Title: IGF2BP2, Insulin like growth factor 2 mRNA binding protein 2 in Sus scrofa [K7GQW0]

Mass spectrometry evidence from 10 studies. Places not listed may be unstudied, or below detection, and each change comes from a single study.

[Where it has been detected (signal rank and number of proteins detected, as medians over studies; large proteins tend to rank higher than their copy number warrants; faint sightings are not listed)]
  pancreatic ductal organoids — #870 of 8300 (1 study)
  pancreas — #1400 of 6500 (2 studies, 1300 to 1400)
  anterior pituitary cells — #1600 of 6400 (1 study)
  airway leukocytes — #1100 of 2400 (1 study)
  cecum — #1400 of 3500 (1 study)
  liver — #2000 of 5600 (1 study)
  lung — #1800 of 4200 (2 studies, 760 to 2800)
  stomach fundus — #1400 of 2400 (1 study)
  distal colon — #1800 of 3200 (1 study)
  duodenum — #2000 of 3500 (1 study)
  ileum — #1900 of 3300 (1 study)
  jejunum — #2100 of 3500 (1 study)
  proximal colon — #2100 of 3500 (1 study)
  longissimus dorsi muscle — #2500 of 5100 (1 study)
  stomach pylorus — #2100 of 3000 (1 study)
  right ventricle — #2700 of 5000 (1 study)
  right atrium — #3000 of 5200 (1 study)
  left ventricle — #3000 of 5000 (1 study)
  left atrium — #3300 of 5200 (1 study)

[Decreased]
  6 months vs 0 months old, large-body Lijiang pigs [longissimus dorsi muscle of large-body Lijiang pigs]: 1.7-fold (n=3)
  6 months vs 0 months old, small-body Lijiang pigs [longissimus dorsi muscle of small-body Lijiang pigs]: 1.5-fold (n=3)